Staphylococcus aureus gtfB UDP-N-acetylglucosamine--peptide N-acetylglucosaminyltransferase stabilizing protein GtfB

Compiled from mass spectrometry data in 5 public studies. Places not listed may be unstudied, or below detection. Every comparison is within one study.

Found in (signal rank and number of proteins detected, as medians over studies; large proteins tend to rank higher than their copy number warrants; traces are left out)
- cultured cells: #1200 of 1900 (3 studies, 790 to 1300)

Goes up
- Staphylococcus aureus JE2 (MRSA) cultures grown on agar | growth in milk vs growth on BHI | 2.1x (n=5)
- Staphylococcus aureus JE2 (MRSA) cultures grown on agar | growth in milk vs growth on bovine serum | 2.1x (n=5)

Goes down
- ciprofloxacin-resistant Staphylococcus aureus (strain NCTC 8325 background) vs ciprofloxacin-sensitive Staphylococcus aureus (strain NCTC 8325 background) | ciprofloxacin-resistant vs ciprofloxacin-sensitive strain, both in TSB medium | 2.2x (n=3)
- Staphylococcus aureus USA300 JE2 strains grown in Mueller-Hinton broth | monensin-resistant mutant 2 vs susceptible parent strain | 1.5x (n=2)
- Staphylococcus aureus USA300 JE2 strains grown in Mueller-Hinton broth | monensin-resistant mutant 4 vs susceptible parent strain | 1.7x (n=2)
- Staphylococcus aureus USA300 Lac (JE2) cells | 6 µM L15 (5 h) vs DMSO | 2.6x (n=4)